## PE O-37:2

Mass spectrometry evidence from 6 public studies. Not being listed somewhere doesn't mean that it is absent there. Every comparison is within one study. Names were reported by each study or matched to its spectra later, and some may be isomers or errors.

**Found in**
- head (Drosophila melanogaster)	1 study
- MIA PaCa-2 cells (Homo sapiens)	1 study
- RCC4 cells (Homo sapiens)	1 study
- epididymal adipose tissue (Mus musculus)	1 study
- cerebral cortex (Mus musculus)	1 study
- liver (Mus musculus)	1 study
- skeletal muscle (Mus musculus)	1 study
- hippocampus (Rattus norvegicus)	1 study

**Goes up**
- aged (112 weeks) vs young (8 weeks) — femoral muscle of male C57BL/6J mice — 1.9-fold (n=5)